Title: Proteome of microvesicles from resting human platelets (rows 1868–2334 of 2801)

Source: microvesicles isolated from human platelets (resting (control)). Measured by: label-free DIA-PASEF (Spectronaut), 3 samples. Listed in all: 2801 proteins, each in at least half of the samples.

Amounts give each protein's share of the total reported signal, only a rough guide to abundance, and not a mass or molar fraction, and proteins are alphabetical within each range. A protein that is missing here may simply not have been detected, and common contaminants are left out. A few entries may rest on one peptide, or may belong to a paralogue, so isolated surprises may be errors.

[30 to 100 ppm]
APAF1 [O14727]; C11orf54 [Q9H0W9]; C7 [P10643]; COMT [P21964]; DCAF7 [P61962]; DCUN1D1 [Q96GG9]; EPB41L3 [Q9Y2J2]; FGFR1OP2 [Q9NVK5]; FKBP8 [Q14318]; GCLC [P48506]; GMPPA [Q96IJ6]; GPX3 [P22352]; HMGCL [P35914]; MADD [Q8WXG6]; PFDN5 [Q99471].
PHKB [Q93100]; PLAA [Q9Y263]; PSMB2 [P49721]; RAB30 [Q15771]; RANBP6 [O60518]; SEC23IP [Q9Y6Y8]; SUGT1 [Q9Y2Z0]; USP8 [P40818]; VPS11 [Q9H270]; WNK1 [Q9H4A3].

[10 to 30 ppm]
ABCB10 [Q9NRK6]; ABLIM1 [O14639]; ABLIM3 [O94929]; ABRAXAS2 [Q15018]; ACAA1 [P09110]; ACAD8 [Q9UKU7]; ACBD3 [Q9H3P7]; ACOT9 [Q9Y305]; ACOX1 [Q15067]; ACP2 [P11117]; ACSF3 [Q4G176]; ADK [P55263]; ADSS2 [P30520]; AGK [Q53H12]; AGO1 [Q9UL18]; AHCYL2 [Q96HN2]; AIMP1 [Q12904]; AIMP2 [Q13155]; ALDH6A1 [Q02252]; ALDH7A1 [P49419]; ALDOC [P09972].
ANKFY1 [Q9P2R3]; ANKRD13A [Q8IZ07]; AP3B2 [Q13367]; APLP2 [Q06481]; APMAP [Q9HDC9]; APOA2 [P02652]; APOF [Q13790]; ARFGAP1 [Q8N6T3]; ARFIP1 [P53367]; ARHGAP17 [Q68EM7]; ARMC8 [Q8IUR7]; ARMT1 [Q9H993]; ARPC1A [Q92747]; ATAD1 [Q8NBU5]; ATG9A [Q7Z3C6]; ATP5IF1 [Q9UII2]; ATP6AP1 [Q15904]; ATP6V0A2 [Q9Y487]; ATP6V0D1 [P61421]; ATP6V1H [Q9UI12]; BCAP29 [Q9UHQ4].
BCHE [P06276]; BCR [P11274]; BET1 [O15155]; BORCS5 [Q969J3]; BPGM [P07738]; BRI3BP [Q8WY22]; C2CD2L [O14523]; C4B [P0C0L5]; C6 [P13671]; C8A [P07357]; CAPN2 [P17655]; CASP8 [Q14790]; CAST [P20810]; CC2D1B [Q5T0F9]; CCDC43 [Q96MW1]; CCDC9 [Q9Y3X0]; CCN2 [P29279]; CCNY [Q8ND76]; CCNYL1 [Q8N7R7]; CD14 [P08571]; CD69 [Q07108].
CDK5RAP3 [Q96JB5]; CFHR1 [Q03591]; CHID1 [Q9BWS9]; CHMP4A [Q9BY43]; CHMP4B [Q9H444]; CHORDC1 [Q9UHD1]; CLASP1 [Q7Z460]; CLEC11A [Q9Y240]; CLIP1 [P30622]; COG2 [Q14746]; COLGALT1 [Q8NBJ5]; COMMD4 [Q9H0A8]; COPG2 [Q9UBF2]; COX20 [Q5RI15]; CPNE2 [Q96FN4]; CRADD [P78560]; CSDE1 [O75534]; CSNK1G1 [Q9HCP0]; CSNK1G3 [Q9Y6M4]; CSNK2A2 [P19784]; CTBP1 [Q13363].
CUL1 [Q13616]; CYB5A [P00167]; DARS2 [Q6PI48]; DBT [P11182]; DCAKD [Q8WVC6]; DDX19A [Q9NUU7]; DGKG [P49619]; DHCR7 [Q9UBM7]; DIABLO [Q9NR28]; DIPK2A [Q8NDZ4]; DLG1 [Q12959]; DLGAP4 [Q9Y2H0]; DNAH7 [Q8WXX0]; DNAJB1 [P25685]; DPP9 [Q86TI2]; DUT [P33316]; ECI1 [P42126]; EDC4 [Q6P2E9]; EFHD2 [Q96C19]; EIF1B [O60739]; EIF3A [Q14152].
EIF3F [O00303]; EIF3J [O75822]; EIF4H [Q15056]; EIF5 [P55010]; EOGT [Q5NDL2]; EPDR1 [Q9UM22]; EPHX2 [P34913]; EPRS1 [P07814]; ERMP1 [Q7Z2K6]; EXOC3 [O60645]; F13B [P05160]; FAF1 [Q9UNN5]; FAM234A [Q9H0X4]; FASTKD5 [Q7L8L6]; FBXO7 [Q9Y3I1]; FEZ2 [Q9UHY8]; FGD4 [Q96M96]; FHL3 [Q13643]; FKBP5 [Q13451]; FNBP1L [Q5T0N5]; FNTB [P49356].
FOCAD [Q5VW36]; FRYL [O94915]; FSTL1 [Q12841]; FTL [P02792]; G3BP2 [Q9UN86]; GABARAPL2 [P60520]; GAK [O14976]; GALK2 [Q01415]; GALNT1 [Q10472]; GAS2L1 [Q99501]; GCA [P28676]; GCDH [Q92947]; GCLM [P48507]; GDE1 [Q9NZC3]; GET4 [Q7L5D6]; GMIP [Q9P107]; GMPPB [Q9Y5P6]; GNAI1 [P63096]; GPA33 [Q99795]; GPCPD1 [Q9NPB8]; GPD1L [Q8N335].
GSTM3 [P21266]; GTDC1 [Q4AE62]; GUK1 [Q16774]; GYS1 [P13807]; HACD3 [Q9P035]; HDAC6 [Q9UBN7]; HEBP1 [Q9NRV9]; HEXB [P07686]; HIBCH [Q6NVY1]; HINT2 [Q9BX68]; IDH3B [O43837]; IGF2BP2 [Q9Y6M1]; IGKV1-8 [A0A0C4DH67]; IGLC7 [A0M8Q6]; IKBIP [Q70UQ0]; IL18 [Q14116]; IL21R [Q9HBE5]; ILVBL [A1L0T0]; INPP5K [Q9BT40]; IPO9 [Q96P70]; ITGAV [P06756].
ITM2B [Q9Y287]; ITPKB [P27987]; ITSN2 [Q9NZM3]; JPT2 [Q9H910]; KCNA3 [P22001]; KDELR1 [P24390]; KIF5C [O60282]; KLKB1 [P03952]; KPNA1 [P52294]; KPNA3 [O00505]; KRTCAP2 [Q8N6L1]; KTN1 [Q86UP2]; LACTB [P83111]; LACTB2 [Q53H82]; LAMA4 [Q16363]; LAMC1 [P11047]; LAMP1 [P11279]; LARP1 [Q6PKG0]; LCLAT1 [Q6UWP7]; LDLRAP1 [Q5SW96]; LIMD1 [Q9UGP4].
LNPEP [Q9UIQ6]; LRCH4 [O75427]; LRRC40 [Q9H9A6]; LRRC8D [Q7L1W4]; LSM12 [Q3MHD2]; LSM14A [Q8ND56]; MAP1A [P78559]; MAP1S [Q66K74]; MAP2K1 [Q02750]; MAP2K4 [P45985]; MAP4K2 [Q12851]; MAT2B [Q9NZL9]; MBLAC2 [Q68D91]; MBOAT2 [Q6ZWT7]; MCCC2 [Q9HCC0]; MFF [Q9GZY8]; MFSD6 [Q6ZSS7]; MIA3 [Q5JRA6]; MICU2 [Q8IYU8]; MIF4GD [A9UHW6]; MINDY3 [Q9H8M7].
MKLN1 [Q9UL63]; MLC1 [Q15049]; MMAB [Q96EY8]; MMP1 [P03956]; MMUT [P22033]; MOGS [Q13724]; MON2 [Q7Z3U7]; MOSPD2 [Q8NHP6]; MPI [P34949]; MTHFR [P42898]; MTM1 [Q13496]; MTMR14 [Q8NCE2]; MTMR2 [Q13614]; MTOR [P42345]; MVD [P53602]; MYCBP2 [O75592]; MYDGF [Q969H8]; MYO5A [Q9Y4I1]; MYO9B [Q13459]; NAA10 [P41227]; NACA [E9PAV3].
NAE1 [Q13564]; NANS [Q9NR45]; NAXD [Q8IW45]; NCLN [Q969V3]; NCOA7 [Q8NI08]; NDUFA13 [Q9P0J0]; NDUFA2 [O43678]; NDUFB3 [O43676]; NDUFB4 [O95168]; NDUFS3 [O75489]; NDUFS4 [O43181]; NDUFS6 [O75380]; NDUFS8 [O00217]; NECAP2 [Q9NVZ3]; NFATC1 [O95644]; NFU1 [Q9UMS0]; NIBAN1 [Q9BZQ8]; NIT1 [Q86X76]; NIT2 [Q9NQR4]; NME3 [Q13232]; NMI [Q13287].
NPEPL1 [Q8NDH3]; NQO2 [P16083]; NRDC [O43847]; NUDT3 [O95989]; OPHN1 [O60890]; OPTN [Q96CV9]; OSBP [P22059]; OSBPL10 [Q9BXB5]; OSBPL8 [Q9BZF1]; PAIP1 [Q9H074]; PCCA [P05165]; PCNP [Q8WW12]; PCYT2 [Q99447]; PDE12 [Q6L8Q7]; PDGFC [Q9NRA1]; PDXDC1 [Q6P996]; PEA15 [Q15121]; PEX11B [O96011]; PFDN4 [Q9NQP4]; PGAM5 [Q96HS1]; PGLS [O95336].
PIK3R1 [P27986]; PIP4P2 [Q8N4L2]; PITPNA [Q00169]; PKP1 [Q13835]; PLXNA1 [Q9UIW2]; PON2 [Q15165]; PPID [Q08752]; PPM1B [O75688]; PPP1R2 [P41236]; PPP1R3D [O95685]; PPP2R2A [P63151]; PPP2R5D [Q14738]; PPP3CC [P48454]; PPP3R1 [P63098]; PPP5C [P53041]; PREB [Q9HCU5]; PRH1 [P02810]; PRKAR1B [P31321]; PRKAR2A [P13861]; PRMT1 [Q99873]; PRPSAP1 [Q14558].
PRRC1 [Q96M27]; PRSS50 [Q9UI38]; PSAP [P07602]; PSMB5 [P28074]; PSMD10 [O75832]; PSMF1 [Q92530]; PTBP3 [O95758]; PTPN18 [Q99952]; PTPN23 [Q9H3S7]; PURB [Q96QR8]; PZP [P20742]; RAB11A [P62491]; RAB11FIP3 [O75154]; RAB12 [Q6IQ22]; RAB2B [Q8WUD1]; RAB9A [P51151]; RABEP1 [Q15276]; RABEP2 [Q9H5N1]; RABGGTA [Q92696]; RABL6 [Q3YEC7]; RAPGEF2 [Q9Y4G8].
RBCK1 [Q9BYM8]; RBPMS2 [Q6ZRY4]; RELCH [Q9P260]; RFTN1 [Q14699]; RHCE/RHD [P18577]; RHOT1 [Q8IXI2]; RIC8A [Q9NPQ8]; RILP [Q96NA2]; RIMOC1 [A6NDU8]; RIN3 [Q8TB24]; RINL [Q6ZS11]; RMC1 [Q96DM3]; RNF213 [Q63HN8]; RPIA [P49247]; RRAGC [Q9HB90]; RRBP1 [Q9P2E9]; RTRAF [Q9Y224]; S100A14 [Q9HCY8]; S100A16 [Q96FQ6]; SACS [Q9NZJ4]; SAMD9 [Q5K651].
SAMM50 [Q9Y512]; SCARF1 [Q14162]; SCFD2 [Q8WU76]; SCP2 [P22307]; SCRN1 [Q12765]; SEC13 [P55735]; SEC62 [Q99442]; SEMA4D [Q92854]; SFN [P31947]; SHBG [P04278]; SHPK [Q9UHJ6]; SIDT1 [Q9NXL6]; SIRT2 [Q8IXJ6]; SIRT5 [Q9NXA8]; SKIC2 [Q15477]; SLAIN2 [Q9P270]; SLC12A2 [P55011]; SLC25A1 [P53007]; SLC25A15 [Q9Y619]; SLC25A24 [Q6NUK1]; SLC25A35 [Q3KQZ1].
SLC25A6 [P12236]; SLC27A3 [Q5K4L6]; SLC27A4 [Q6P1M0]; SLC29A1 [Q99808]; SLC30A1 [Q9Y6M5]; SLC44A2 [Q8IWA5]; SLC50A1 [Q9BRV3]; SLC6A6 [P31641]; SLC9A1 [P19634]; SLITRK5 [O94991]; SMAD1 [Q15797]; SNX1 [Q13596]; SORT1 [Q99523]; SPAG9 [O60271]; SPART [Q8N0X7]; SPCS3 [P61009]; SPRYD7 [Q5W111]; SRI [P30626]; SRPRB [Q9Y5M8]; STAM [Q92783]; STAM2 [O75886].
STAMBP [O95630]; STK10 [O94804]; STK3 [Q13188]; STMN1 [P16949]; STOML2 [Q9UJZ1]; STRIP1 [Q5VSL9]; STRIP2 [Q9ULQ0]; TBCC [Q15814]; TECR [Q9NZ01]; TEX2 [Q8IWB9]; TEX264 [Q9Y6I9]; TGOLN2 [O43493]; TIA1 [P31483]; TIAL1 [Q01085]; TIMM44 [O43615]; TLN2 [Q9Y4G6]; TM6SF1 [Q9BZW5]; TMCO1 [Q9UM00]; TMEM164 [Q5U3C3]; TMEM70 [Q9BUB7]; TNPO2 [O14787].
TOMM22 [Q9NS69]; TOMM70 [O94826]; TPD52 [P55327]; TPMT [P51580]; TRAF2 [Q12933]; TRAPPC11 [Q7Z392]; TRIM14 [Q14142]; TSNAX [Q99598]; TSPAN2 [O60636]; TTC7B [Q86TV6]; TUBGCP2 [Q9BSJ2]; TXNDC12 [O95881]; UACA [Q9BZF9]; UBA3 [Q8TBC4]; UBAC1 [Q9BSL1]; UBE2H [P62256]; UBQLN1 [Q9UMX0]; UBR1 [Q8IWV7]; UBXN1 [Q04323]; UFL1 [O94874]; UQCRQ [O14949].
USP24 [Q9UPU5]; UXS1 [Q8NBZ7]; VEGFC [P49767]; VIL1 [P09327]; VPS26C [O14972]; VPS28 [Q9UK41]; VPS36 [Q86VN1]; VPS39 [Q96JC1]; VPS45 [Q9NRW7]; VPS52 [Q8N1B4]; WASHC5 [Q12768]; WDR26 [Q9H7D7]; WDR37 [Q9Y2I8]; WDR91 [A4D1P6]; XPO7 [Q9UIA9]; XPOT [O43592]; XRN1 [Q8IZH2]; XYLT1 [Q86Y38]; XYLT2 [Q9H1B5]; YIPF5 [Q969M3]; YOD1 [Q5VVQ6].
ZC3H7B [Q9UGR2].